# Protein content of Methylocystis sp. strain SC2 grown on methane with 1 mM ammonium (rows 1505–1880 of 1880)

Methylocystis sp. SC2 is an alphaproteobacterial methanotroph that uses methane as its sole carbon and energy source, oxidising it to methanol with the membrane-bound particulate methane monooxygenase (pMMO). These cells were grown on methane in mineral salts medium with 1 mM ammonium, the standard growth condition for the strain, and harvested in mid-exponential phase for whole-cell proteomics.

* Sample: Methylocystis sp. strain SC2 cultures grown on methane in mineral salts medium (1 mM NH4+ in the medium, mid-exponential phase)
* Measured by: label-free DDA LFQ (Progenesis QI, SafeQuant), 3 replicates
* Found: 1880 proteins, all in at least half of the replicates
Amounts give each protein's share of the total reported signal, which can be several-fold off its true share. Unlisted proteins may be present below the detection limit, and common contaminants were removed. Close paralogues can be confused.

| rank | gene | name | abundance (ppm) |
| --- | --- | --- | --- |
| 1505 | thyA | Thymidylate synthase | 13 |
| 1506 | BN69_1038 | Carboxymethylenebutenolidase (Dienelactonehydrolase) | 13 |
| 1507 | BN69_1578 | Uncharacterized protein | 12 |
| 1508 | BN69_1690 | Transcription regulator, TetR-like | 12 |
| 1509 | BN69_0550 | Uncharacterized protein | 12 |
| 1510 | BN69_0150 | Helicase domain-containing protein | 12 |
| 1511 | BN69_0935 | Uncharacterized protein | 12 |
| 1512 | ruvA | Holliday junction ATP-dependent DNA helicase RuvA | 12 |
| 1513 | BN69_1757 | MotA/TolQ/ExbB proton channel | 12 |
| 1514 | BN69_0600 | Uncharacterized protein | 12 |
| 1515 | BN69_2150 | HAD-superfamily subfamily IIA hydrolase like protein | 12 |
| 1516 | BN69_0053 | PfkB domain protein | 12 |
| 1517 | BN69_0275 | Single stranded DNA specific exonuclease RecJ | 12 |
| 1518 | SC2p2_00060 | RNA polymerase sigma factor | 12 |
| 1519 | BN69_0837 | FAD linked oxidase domain protein | 12 |
| 1520 | BN69_2318 | Signal transduction histidine kinase | 12 |
| 1521 | BN69_0231 | Hydrolase, TatD family | 12 |
| 1522 | BN69_0655 | Methyltransferase | 12 |
| 1523 | BN69_0572 | Uncharacterized protein | 12 |
| 1524 | BN69_2275 | Thiamine-phosphate synthase | 12 |
| 1525 | BN69_1020 | Copper resistance protein CopC | 12 |
| 1526 | BN69_2230 | Methyltransferase | 12 |
| 1527 | BN69_2769 | Uncharacterized protein | 12 |
| 1528 | SC2p1_02050 | Uncharacterized protein | 12 |
| 1529 | BN69_3130 | Uncharacterized protein | 12 |
| 1530 | vapC | Ribonuclease VapC | 12 |
| 1531 | BN69_2904 | Uncharacterized protein | 11 |
| 1532 | BN69_0395 | Lipolytic protein G-D-S-L family | 11 |
| 1533 | BN69_0423 | Uncharacterized protein | 11 |
| 1534 | BN69_0962 | Putative lipase/esterase/thioesterase family lipase | 11 |
| 1535 | BN69_3117 | Precorrin-6y C5,15-methyltransferase (Decarboxylating), CbiE subunit | 11 |
| 1536 | SC2p1_02070 | Putative addiction module antidote protein, CopG/Arc/MetJ/RelE family | 11 |
| 1537 | BN69_3620 | Threonylcarbamoyl-AMP synthase | 11 |
| 1538 | ubiA | 4-hydroxybenzoate octaprenyltransferase | 11 |
| 1539 | BN69_3119 | Precorrin-2 C20-methyltransferase | 11 |
| 1540 | BN69_3210 | Uncharacterized protein | 11 |
| 1541 | SC2p2_01450 | Uncharacterized protein | 11 |
| 1542 | BN69_0325 | Uncharacterized protein | 11 |
| 1543 | BN69_2295 | Peptidase M48 | 11 |
| 1544 | BN69_2863 | Uncharacterized protein | 11 |
| 1545 | SC2p2_00790 | Putative transcriptional regulator | 11 |
| 1546 | BN69_1302 | Uncharacterized protein | 11 |
| 1547 | BN69_0615 | Extracellular solute-binding protein family 3 | 11 |
| 1548 | BN69_2309 | ErfK/YbiS/YcfS/YnhG family protein | 11 |
| 1549 | BN69_2006 | Transcriptional regulator, TetR family | 11 |
| 1550 | pdaD | Arginine decarboxylase, pyruvoyl-dependent | 10 |
| 1551 | BN69_3530 | Cytochrome-c peroxidase | 10 |
| 1552 | avhB7 | Type IV secretory pathway protein, AvhB7 | 10 |
| 1553 | smpB | SsrA-binding protein | 10 |
| 1554 | SC2p2_00070 | Uncharacterized protein | 10 |
| 1555 | BN69_1995 | Heat shock protein Hsp20 | 10 |
| 1556 | metK | S-adenosylmethionine synthetase | 10 |
| 1557 | BN69_1897 | Helix-turn-helix domain containing transcriptional regulator | 10 |
| 1558 | BN69_2898 | Uncharacterized protein | 10 |
| 1559 | BN69_1352 | Uncharacterized protein | 10 |
| 1560 | mobA | Molybdenum cofactor guanylyltransferase | 9.9 |
| 1561 | BN69_2215 | Transcriptional regulator, LysR family | 9.9 |
| 1562 | BN69_0083 | Short-chain dehydrogenase/reductase SDR | 9.9 |
| 1563 | ftsA | Cell division protein FtsA | 9.8 |
| 1564 | BN69_1925 | Uncharacterized protein | 9.7 |
| 1565 | BN69_1857 | Uncharacterized protein | 9.6 |
| 1566 | BN69_1800 | Uncharacterized protein | 9.6 |
| 1567 | BN69_3237 | TolA protein | 9.6 |
| 1568 | BN69_0829 | Uncharacterized protein | 9.5 |
| 1569 | BN69_3080 | Peptidase U62 modulator of DNA gyrase | 9.5 |
| 1570 | BN69_2131 | ErfK/YbiS/YcfS/YnhG family protein | 9.5 |
| 1571 | BN69_3055 | Surfeit locus 1 family protein | 9.5 |
| 1572 | BN69_0883 | Uncharacterized protein | 9.4 |
| 1573 | BN69_2583 | Integral membrane sensor signal transduction histidine kinase | 9.4 |
| 1574 | BN69_1543 | Putative lipoprotein | 9.4 |
| 1575 | dapF | Diaminopimelate epimerase | 9.4 |
| 1576 | BN69_0505 | WD-40 repeat protein | 9.3 |
| 1577 | BN69_3629 | Putative permease | 9.3 |
| 1578 | merR | Mercuric ion resistance operon regulatory protein, MerR | 9.3 |
| 1579 | BN69_0245 | FeS assembly SUF system protein | 9.3 |
| 1580 | BN69_1141 | Para-aminobenzoate synthase, subunit I | 9.2 |
| 1581 | gpmA | 2,3-bisphosphoglycerate-dependent phosphoglycerate mutase | 9.2 |
| 1582 | BN69_1081 | Alpha-2-macroglobulin domain protein | 9.2 |
| 1583 | BN69_1478 | Uncharacterized protein | 9.2 |
| 1584 | BN69_2443 | Secretion protein HlyD family protein | 9.1 |
| 1585 | BN69_0370 | Glutamyl-tRNA synthetase | 9 |
| 1586 | BN69_1047 | Dihydropteroate synthase DHPS | 8.9 |
| 1587 | BN69_0516 | Transcriptional regulator/antitoxin, MazE | 8.9 |
| 1588 | BN69_3111 | Alpha/beta hydrolase fold protein | 8.9 |
| 1589 | BN69_0794 | 2-hydroxychromene-2-carboxylate isomerase family protein | 8.8 |
| 1590 | BN69_1931 | Uncharacterized protein | 8.8 |
| 1591 | avhB11 | Type IV secretory pathway protein, AvhB11 | 8.6 |
| 1592 | BN69_0967 | Pirin domain protein | 8.6 |
| 1593 | BN69_0658 | Uncharacterized protein | 8.5 |
| 1594 | BN69_2243 | Transcriptional regulator, Crp/Fnr family | 8.5 |
| 1595 | BN69_2148 | Riboflavin biosynthesis protein | 8.5 |
| 1596 | BN69_2254 | Beta-lactamase domain protein | 8.5 |
| 1597 | BN69_1139 | Metallophosphoesterase | 8.5 |
| 1598 | BN69_0766 | Uncharacterized protein | 8.4 |
| 1599 | BN69_3181 | ABC transporter family protein | 8.4 |
| 1600 | BN69_3202 | Sulphate transporter | 8.4 |
| 1601 | BN69_3436 | Uncharacterized protein | 8.4 |
| 1602 | SC2p1_01340 | Uncharacterized protein | 8.3 |
| 1603 | nuoM | Proton-translocating NADH-quinone oxidoreductase subunit M (NADH dehydrogenase I subunit M) | 8.3 |
| 1604 | BN69_2745 | Anti-sigma factor antagonist | 8.3 |
| 1605 | BN69_1149 | Lipase class 3 | 8.3 |
| 1606 | BN69_1877 | Secretion protein HlyD family protein | 8.3 |
| 1607 | nuoH | NADH-quinone oxidoreductase subunit H | 8.2 |
| 1608 | BN69_3291 | Chromosomal replication initiator DnaA | 8.2 |
| 1609 | lgt | Prolipoprotein diacylglyceryl transferase | 8.2 |
| 1610 | BN69_0597 | ABC transporter related protein | 8.2 |
| 1611 | BN69_2935 | Putative membrane protein | 8.2 |
| 1612 | merA | Mercuric reductase | 8.2 |
| 1613 | SC2p1_01440 | D-isomer specific 2-hydroxyacid dehydrogenase, NAD-binding catalytic domain | 8.2 |
| 1614 | BN69_1236 | CBS domain containing protein | 8.1 |
| 1615 | mutM | Formamidopyrimidine-DNA glycosylase | 8.1 |
| 1616 | BN69_0005 | Integral membrane sensor signal transduction histidine kinase | 8.1 |
| 1617 | BN69_3547 | CBS domain containing protein | 8.1 |
| 1618 | BN69_3625 | O-methyltransferase family 2 | 8 |
| 1619 | BN69_2129 | Uncharacterized protein | 8 |
| 1620 | BN69_1459 | Na(+)/H(+) antiporter family protein | 8 |
| 1621 | BN69_2444 | RND efflux system, outer membrane lipoprotein, NodT family | 7.9 |
| 1622 | SC2p2_00640 | Superfamily I DNA or RNA helicase or helicase subunit-like protein | 7.9 |
| 1623 | BN69_3251 | Uncharacterized protein | 7.9 |
| 1624 | BN69_0166 | Uncharacterized protein | 7.9 |
| 1625 | BN69_0386 | RNA methyltransferase, TrmH family, group 3 | 7.9 |
| 1626 | BN69_0030 | Peptidase M23 | 7.9 |
| 1627 | BN69_1938 | Short-chain dehydrogenase/reductase SDR | 7.8 |
| 1628 | BN69_1194 | Phosphoglycolate phosphatase | 7.8 |
| 1629 | BN69_0606 | Glycerol-3-phosphate dehydrogenase | 7.7 |
| 1630 | pckA | Phosphoenolpyruvate carboxykinase | 7.7 |
| 1631 | BN69_2173 | Chromosome partitioning protein ParA/Cobyrinic acid ac-diamide synthase | 7.6 |
| 1632 | BN69_1252 | CutA1 divalent ion tolerance protein | 7.6 |
| 1633 | BN69_2446 | Putative ABC transporter permease protein | 7.5 |
| 1634 | BN69_2142 | Alkyl hydroperoxide reductase/ Thiol specific antioxidant/ Mal allergen | 7.5 |
| 1635 | BN69_2581 | Uncharacterized protein | 7.3 |
| 1636 | moaC | Cyclic pyranopterin monophosphate synthase accessory protein | 7.3 |
| 1637 | rlmJ | Ribosomal RNA large subunit methyltransferase J | 7.3 |
| 1638 | BN69_1502 | Two component transcriptional regulator, winged helix family | 7.3 |
| 1639 | BN69_1232 | Acetate CoA-transferase | 7.2 |
| 1640 | BN69_1100 | Cupin family protein | 7.2 |
| 1641 | BN69_2330 | Globin | 7.2 |
| 1642 | queA | S-adenosylmethionine:tRNA ribosyltransferase-isomerase | 7.2 |
| 1643 | BN69_0151 | Putative type II DNA modification enzyme | 7.2 |
| 1644 | BN69_2112 | Type I secretion outer membrane protein, TolC family | 7.1 |
| 1645 | BN69_0366 | Pentapeptide repeat protein | 7 |
| 1646 | BN69_1828 | Uncharacterized protein | 7 |
| 1647 | BN69_0418 | Uncharacterized protein | 6.9 |
| 1648 | BN69_1697 | DNA repair protein RadC | 6.9 |
| 1649 | BN69_0861 | Putative signal transduction protein with CBS domains | 6.9 |
| 1650 | BN69_0295 | Tetratricopeptide TPR_1 repeat-containing protein | 6.9 |
| 1651 | SC2p1_01350 | Uncharacterized protein | 6.8 |
| 1652 | BN69_2499 | Putative toxin secretion ABC transporter, ATP-binding protein | 6.8 |
| 1653 | BN69_1532 | General secretion pathway protein D | 6.7 |
| 1654 | BN69_3106 | Multi-sensor signal transduction histidine kinase | 6.7 |
| 1655 | BN69_2834 | 8-amino-7-oxononanoate synthase | 6.7 |
| 1656 | SC2p1_01190 | Uncharacterized protein | 6.7 |
| 1657 | BN69_3647 | Uncharacterized protein | 6.7 |
| 1658 | BN69_3116 | Cobalamin (Vitamin B12) biosynthesis CbiG protein | 6.7 |
| 1659 | BN69_0244 | FeS assembly scaffold SufA | 6.7 |
| 1660 | BN69_0628 | Uncharacterized protein | 6.7 |
| 1661 | BN69_2526 | Transcriptional modulator of MazF | 6.7 |
| 1662 | BN69_0123 | Tetratricopeptide repeat domain protein | 6.6 |
| 1663 | BN69_2994 | Uncharacterized protein | 6.5 |
| 1664 | BN69_0305 | Beta-lactamase | 6.5 |
| 1665 | BN69_0335 | Cell division ATP binding protein, FtsE | 6.5 |
| 1666 | lnt | Apolipoprotein N-acyltransferase | 6.5 |
| 1667 | BN69_0683 | Peptidoglycan glycosyltransferase | 6.4 |
| 1668 | BN69_2843 | L-threonine-O-3-phosphate decarboxylase | 6.4 |
| 1669 | BN69_0148 | Uncharacterized protein | 6.4 |
| 1670 | BN69_2599 | CsbD family protein | 6.3 |
| 1671 | BN69_2875 | Two component transcriptional regulator, winged helix family | 6.3 |
| 1672 | BN69_0535 | Phosphate-selective porin O and P | 6.3 |
| 1673 | BN69_2876 | Integral membrane sensor signal transduction histidine kinase | 6.3 |
| 1674 | BN69_2504 | dTDP-4-dehydrorhamnose reductase | 6.2 |
| 1675 | BN69_2768 | Patatin | 6.2 |
| 1676 | BN69_0290 | Molybdopterin biosynthesis MoaE protein | 6.2 |
| 1677 | BN69_2267 | Carbon starvation protein CstA | 6.1 |
| 1678 | BN69_1914 | Adenosine/AMP deaminase | 6.1 |
| 1679 | BN69_2992 | Polyhydroxybutyrate depolymerase | 6.1 |
| 1680 | dut | Deoxyuridine 5'-triphosphate nucleotidohydrolase | 6.1 |
| 1681 | BN69_2450 | Methyltransferase type 11 | 6.1 |
| 1682 | BN69_1245 | Uncharacterized protein | 6 |
| 1683 | BN69_1361 | Extracellular solute-binding protein family 3 | 6 |
| 1684 | BN69_0047 | Uncharacterized protein | 6 |
| 1685 | BN69_2527 | Alkyl hydroperoxide reductase AhpD | 6 |
| 1686 | chrC | Manganese and iron superoxide dismutase | 6 |
| 1687 | BN69_1021 | Uncharacterized protein | 6 |
| 1688 | BN69_0470 | Riboflavin synthase, alpha subunit | 6 |
| 1689 | BN69_2820 | Uncharacterized protein | 5.9 |
| 1690 | BN69_0172 | Uncharacterized protein | 5.9 |
| 1691 | BN69_0162 | Uncharacterized protein | 5.9 |
| 1692 | BN69_1080 | Uncharacterized protein | 5.9 |
| 1693 | BN69_1770 | Multi-sensor signal transduction histidine kinase | 5.9 |
| 1694 | BN69_2040 | Glycine dehydrogenase (aminomethyl-transferring) | 5.9 |
| 1695 | BN69_3267 | Monooxygenase FAD-binding | 5.8 |
| 1696 | BN69_1106 | Signal transduction histidine kinase | 5.8 |
| 1697 | BN69_2477 | Uncharacterized protein | 5.8 |
| 1698 | BN69_0016 | TonB-dependent receptor | 5.7 |
| 1699 | BN69_2516 | Uncharacterized protein | 5.7 |
| 1700 | BN69_2577 | von Willebrand factor type A | 5.7 |
| 1701 | BN69_2317 | Response regulator receiver protein | 5.7 |
| 1702 | BN69_1446 | CsbD family protein | 5.7 |
| 1703 | BN69_3335 | Alpha/beta superfamily hydrolase | 5.7 |
| 1704 | BN69_1683 | Cation transport regulator ChaB | 5.7 |
| 1705 | BN69_2579 | von Willebrand factor type A | 5.7 |
| 1706 | BN69_0276 | Uncharacterized protein | 5.6 |
| 1707 | BN69_0983 | Putative haem peroxidase / cupin, RmlC-type | 5.6 |
| 1708 | BN69_2431 | Uncharacterized protein | 5.6 |
| 1709 | atpD2 | ATP synthase subunit beta | 5.5 |
| 1710 | BN69_0548 | Coproporphyrinogen-III oxidase | 5.5 |
| 1711 | BN69_1303 | Transcriptional regulator, TetR family | 5.5 |
| 1712 | BN69_1571 | Uncharacterized protein | 5.4 |
| 1713 | nosF | Putative copper ABC transporter ATP-binding protein, NosF | 5.4 |
| 1714 | BN69_1945 | Permease component of an ABC transporteur-like protein | 5.4 |
| 1715 | BN69_0622 | Adenine specific DNA methyltransferase | 5.3 |
| 1716 | BN69_2490 | Regulatory protein TetR | 5.3 |
| 1717 | SC2p2_00370 | Uncharacterized protein | 5.3 |
| 1718 | trpF | N-(5'-phosphoribosyl)anthranilate isomerase | 5.3 |
| 1719 | BN69_2119 | Quinone oxidoreductase, YhdH/YhfP family | 5.2 |
| 1720 | BN69_2575 | Uncharacterized protein | 5.2 |
| 1721 | avhB8 | Type IV secretory pathway protein, AvhB8 | 5.2 |
| 1722 | cobQ | Cobyric acid synthase | 5.2 |
| 1723 | BN69_0877 | Uncharacterized protein | 5.2 |
| 1724 | atpA2 | ATP synthase subunit alpha | 5.1 |
| 1725 | BN69_2328 | RNA polymerase, sigma-24 subunit, ECF subfamily | 5.1 |
| 1726 | glgB | 1,4-alpha-glucan branching enzyme GlgB | 5.1 |
| 1727 | BN69_0182 | Methyltransferase type 11 | 5 |
| 1728 | BN69_2534 | Uncharacterized protein | 5 |
| 1729 | BN69_3284 | DNA polymerase III chi subunit HolC | 5 |
| 1730 | BN69_3519 | Uncharacterized protein | 4.9 |
| 1731 | BN69_3464 | UPF0262 protein BN69_3464 | 4.9 |
| 1732 | BN69_0927 | MaoC domain protein dehydratase | 4.9 |
| 1733 | BN69_3098 | Serine O-acetyltransferase | 4.8 |
| 1734 | SC2p1_01800 | Heavy metal translocating P-type ATPase | 4.8 |
| 1735 | BN69_0897 | Uncharacterized protein | 4.8 |
| 1736 | BN69_1428 | YdjC family protein | 4.8 |
| 1737 | BN69_1718 | Orn/DAP/Arg decarboxylase 2 | 4.7 |
| 1738 | BN69_1463 | FAD dependent oxidoreductase | 4.7 |
| 1739 | BN69_1240 | ATPase, P-type (Transporting), HAD superfamily, subfamily IC | 4.7 |
| 1740 | lpxB | Lipid-A-disaccharide synthase | 4.7 |
| 1741 | BN69_2500 | Type I secretion membrane fusion protein, HlyD family | 4.7 |
| 1742 | ybeY | Endoribonuclease YbeY | 4.6 |
| 1743 | BN69_0665 | DNA repair protein RecN | 4.6 |
| 1744 | BN69_1104 | UPF0271 protein BN69_1104 | 4.5 |
| 1745 | BN69_0636 | Uncharacterized protein | 4.5 |
| 1746 | BN69_2787 | Uncharacterized protein | 4.5 |
| 1747 | mutT | MuT/nudix family protein | 4.5 |
| 1748 | BN69_1146 | Cyclic nucleotide-binding protein | 4.5 |
| 1749 | BN69_0355 | UspA domain protein | 4.4 |
| 1750 | BN69_3273 | Uncharacterized protein | 4.4 |
| 1751 | devB | ABC transporter membrane fusion protein, DevB type | 4.4 |
| 1752 | BN69_2445 | Mandelate racemase/muconate lactonizing protein | 4.4 |
| 1753 | avhB10 | Type IV secretory pathway protein, AvhB10 | 4.3 |
| 1754 | BN69_0990 | Methylmalonate-semialdehyde dehydrogenase | 4.3 |
| 1755 | glnE | Glutamate-ammonia-ligase adenylyltransferase | 4.3 |
| 1756 | BN69_0025 | Transcriptional regulator, LuxR family | 4.3 |
| 1757 | BN69_0343 | Putative ABC transporter, permease protein | 4.3 |
| 1758 | SC2p1_01450 | Phosphoenolpyruvate synthase | 4.2 |
| 1759 | BN69_2947 | DNA polymerase III, delta subunit | 4.2 |
| 1760 | BN69_3156 | 3-deoxy-manno-octulosonate cytidylyltransferase | 4.2 |
| 1761 | BN69_2277 | FAD dependent oxidoreductase | 4.2 |
| 1762 | BN69_2164 | Uncharacterized protein | 4.1 |
| 1763 | BN69_0870 | Rhodanese domain protein | 4.1 |
| 1764 | BN69_0956 | Uncharacterized protein | 4.1 |
| 1765 | BN69_3573 | N-formylglutamate amidohydrolase | 4.1 |
| 1766 | BN69_0340 | RNA 2',3'-cyclic phosphodiesterase | 4.1 |
| 1767 | BN69_0063 | Chromosome segregation and condensation protein, ScpA | 4.1 |
| 1768 | BN69_1881 | ABC transporter domain-containing protein | 4.1 |
| 1769 | BN69_3096 | Fe-S metabolism associated SufE | 4 |
| 1770 | SC2p2_01190 | Multicopper oxidase type 3 | 4 |
| 1771 | BN69_1608 | Toxin-antitoxin system, toxin component, HicA family | 4 |
| 1772 | BN69_3201 | Uncharacterized protein | 4 |
| 1773 | BN69_1230 | Uncharacterized protein | 4 |
| 1774 | BN69_2047 | Putative addiction module antidote protein, CopG/Arc/MetJ family | 4 |
| 1775 | BN69_3081 | Pseudouridine synthase | 4 |
| 1776 | BN69_2634 | Sulfurtransferase | 4 |
| 1777 | BN69_0920 | Binding-protein-dependent transport systems, inner membrane component | 4 |
| 1778 | BN69_2978 | Histone deacetylase superfamily | 3.9 |
| 1779 | BN69_1795 | Uncharacterized protein | 3.9 |
| 1780 | BN69_0621 | HpcH/HpaI aldolase | 3.8 |
| 1781 | BN69_0626 | ROK family protein | 3.7 |
| 1782 | BN69_2036 | Hemimethylated DNA binding protein | 3.7 |
| 1783 | BN69_2911 | ABC transporter related protein | 3.7 |
| 1784 | SC2p1_01200 | Copper-translocating P-type ATPase | 3.6 |
| 1785 | BN69_0277 | Tyrosinase | 3.6 |
| 1786 | BN69_2860 | Tryptophanase | 3.5 |
| 1787 | BN69_1965 | Peptidase M23 | 3.5 |
| 1788 | BN69_2301 | Uncharacterized protein | 3.5 |
| 1789 | BN69_1514 | Uncharacterized protein | 3.5 |
| 1790 | BN69_0845 | Nickel-dependent hydrogenase large subunit | 3.4 |
| 1791 | BN69_2974 | Glutathione S-transferase domain | 3.4 |
| 1792 | SC2p1_01080 | Oxidoreductase FAD/NAD(P)-binding domain protein | 3.4 |
| 1793 | BN69_0121 | Putative insertion sequence ATP-binding protein | 3.4 |
| 1794 | BN69_1423 | Adenylate/guanylate cyclase | 3.4 |
| 1795 | SC2p2_00650 | Phosphatidylserine/phosphatidylglycerophosphate/ cardiolipin synthase-like protein | 3.3 |
| 1796 | BN69_3440 | Uncharacterized protein | 3.3 |
| 1797 | BN69_1292 | Integral membrane sensor signal transduction histidine kinase | 3.3 |
| 1798 | BN69_2727 | Transcriptional regulator, XRE family | 3.3 |
| 1799 | BN69_1894 | Molybdenum cofactor biosynthesis protein MoeB | 3.2 |
| 1800 | BN69_3006 | ChaC family protein | 3.2 |
| 1801 | BN69_2944 | Uncharacterized protein | 3.1 |
| 1802 | cyc | Cytochrome P450 | 3.1 |
| 1803 | BN69_1005 | Enoyl-CoA hydratase/isomerase | 3.1 |
| 1804 | BN69_2265 | Multicopper oxidase type 2 | 3 |
| 1805 | BN69_2218 | Uncharacterized protein | 3 |
| 1806 | BN69_2920 | Mutator MutT protein | 3 |
| 1807 | thiL | Thiamine-monophosphate kinase | 3 |
| 1808 | BN69_0848 | Cyclic nucleotide-binding protein | 2.9 |
| 1809 | BN69_2037 | Aminomethyltransferase | 2.9 |
| 1810 | BN69_1393 | Putative TPR domain protein | 2.9 |
| 1811 | BN69_3299 | Uncharacterized protein | 2.8 |
| 1812 | BN69_3064 | Pyridoxamine 5'-phosphate oxidase / oxidoreductase, NAD-dependent | 2.8 |
| 1813 | BN69_2061 | GCN5-related N-acetyltransferase | 2.8 |
| 1814 | BN69_3003 | Uncharacterized protein | 2.7 |
| 1815 | BN69_2385 | Polysaccharide biosynthesis protein | 2.7 |
| 1816 | BN69_0768 | Uncharacterized protein | 2.7 |
| 1817 | BN69_0293 | DoxX family protein | 2.6 |
| 1818 | BN69_0430 | Transcriptional regulator, BadM/Rrf2 family | 2.6 |
| 1819 | BN69_3254 | Uncharacterized protein | 2.6 |
| 1820 | BN69_2233 | Patatin | 2.6 |
| 1821 | BN69_0997 | Pyruvate dehydrogenase(Acetyl-transferring) E1 component, beta subunit | 2.5 |
| 1822 | BN69_0744 | UPF0301 protein BN69_0744 | 2.4 |
| 1823 | BN69_1798 | Iron-containing alcohol dehydrogenase | 2.4 |
| 1824 | BN69_2930 | Uncharacterized protein | 2.4 |
| 1825 | BN69_1511 | MCP methyltransferase/methylesterase, CheR/CheB with PAS/PAC sensor | 2.4 |
| 1826 | BN69_0210 | Heat shock protein DnaJ domain protein | 2.4 |
| 1827 | BN69_1397 | Arsenite-activated ATPase ArsA | 2.3 |
| 1828 | BN69_3073 | GCN5-related N-acetyltransferase | 2.3 |
| 1829 | BN69_1641 | Uncharacterized protein | 2.3 |
| 1830 | devA | ABC transporter ATP-binding subunit, DevA type | 2.3 |
| 1831 | BN69_3631 | Patatin | 2.3 |
| 1832 | BN69_2966 | Uncharacterized protein | 2.3 |
| 1833 | BN69_2866 | Putative nonspecific acid phosphatase | 2.3 |
| 1834 | BN69_3265 | Polyketide cyclase/dehydrase | 2.2 |
| 1835 | BN69_2417 | Mg2 transporter protein CorA family protein | 2.2 |
| 1836 | BN69_2846 | Acriflavin resistance protein | 2.1 |
| 1837 | BN69_3170 | Aldehyde oxidase and xanthine dehydrogenase molybdopterin binding | 2.1 |
| 1838 | BN69_1078 | Lytic transglycosylase catalytic | 1.9 |
| 1839 | BN69_1640 | Uncharacterized protein | 1.9 |
| 1840 | BN69_0581 | Bifunctional protein PutA | 1.8 |
| 1841 | BN69_0236 | Methyltransferase type 11 | 1.8 |
| 1842 | BN69_0013 | Acetylornithine deacetylase | 1.8 |
| 1843 | pdxA | 4-hydroxythreonine-4-phosphate dehydrogenase | 1.8 |
| 1844 | BN69_1151 | Uncharacterized protein | 1.6 |
| 1845 | BN69_0315 | Uncharacterized protein | 1.6 |
| 1846 | BN69_2429 | Putative ParE, Plasmid stabilization system protein | 1.6 |
| 1847 | BN69_0695 | Permease YjgP/YjgQ family protein | 1.6 |
| 1848 | glgX | 4-alpha-glucanotransferase | 1.5 |
| 1849 | BN69_3243 | Metallophosphoesterase | 1.4 |
| 1850 | BN69_0942 | Kazal domain protein | 1.4 |
| 1851 | BN69_2205 | Stress-induced protein | 1.4 |
| 1852 | BN69_3412 | Uncharacterized protein | 1.3 |
| 1853 | BN69_2274 | Short-chain dehydrogenase/reductase SDR | 1.3 |
| 1854 | rsmA | Ribosomal RNA small subunit methyltransferase A | 1.2 |
| 1855 | actP | Copper-transporting P-type ATPase | 1.2 |
| 1856 | BN69_1761 | Polyketide cyclase/dehydrase | 1.2 |
| 1857 | BN69_0100 | Uncharacterized protein | 1.2 |
| 1858 | BN69_3635 | Uncharacterized protein | 1.1 |
| 1859 | BN69_0445 | Adenylate/guanylate cyclase with Chase sensor | 1.1 |
| 1860 | SC2p1_01870 | Single-stranded DNA-binding protein | 1 |
| 1861 | BN69_1606 | Uncharacterized protein | 1 |
| 1862 | BN69_2708 | Putative PAS/PAC sensor signal transduction histidine kinase | 0.97 |
| 1863 | BN69_2056 | Uncharacterized protein | 0.88 |
| 1864 | BN69_0743 | GCN5-related N-acetyltransferase | 0.87 |
| 1865 | cobB | Hydrogenobyrinate a,c-diamide synthase | 0.83 |
| 1866 | BN69_3416 | Cytochrome-c3 hydrogenase/quinone oxidoreductase | 0.83 |
| 1867 | BN69_1939 | Glutathione S-transferase, N-terminal domain | 0.83 |
| 1868 | SC2p1_00080 |  | 0.82 |
| 1869 | BN69_3490 | Uncharacterized protein | 0.75 |
| 1870 | BN69_0804 | Uncharacterized protein | 0.7 |
| 1871 | BN69_2486 | Osmosensitive K channel His kinase sensor | 0.67 |
| 1872 | mnmG | tRNA uridine 5-carboxymethylaminomethyl modification enzyme MnmG | 0.56 |
| 1873 | BN69_0540 | SMC domain protein | 0.53 |
| 1874 | SC2p2_00260 | Uncharacterized protein | 0.49 |
| 1875 | BN69_1126 | Hemerythrin HHE cation binding domain protein | 0.44 |
| 1876 | BN69_1000 | Acetyl-CoA acetyltransferase | 0.43 |
| 1877 | BN69_2214 | Putative signal transduction histidine kinase | 0.41 |
| 1878 | BN69_1382 | Extracellular solute-binding protein family 5 | 0.34 |
| 1879 | BN69_3613 | Radical SAM domain protein | 0.16 |
| 1880 | BN69_2744 | Cystathionine gamma-synthase | 0.11 |